# PPL – SH3_10 domain-containing protein in Gallus gallus

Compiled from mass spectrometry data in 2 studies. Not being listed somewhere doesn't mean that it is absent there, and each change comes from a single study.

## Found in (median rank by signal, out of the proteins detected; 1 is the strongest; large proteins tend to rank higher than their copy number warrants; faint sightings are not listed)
• bursa of Fabricius (Gallus gallus with Reticuloendotheliosis virus) | #840 of 5600 (1 study)

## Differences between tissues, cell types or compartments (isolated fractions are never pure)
• migrasomes (collagen) vs cell body, in Gallus gallus embryo cells: 2.8x lower (n=3)
• migrasomes (trypsin) vs cell body, in Gallus gallus embryo cells: 3x lower (n=2)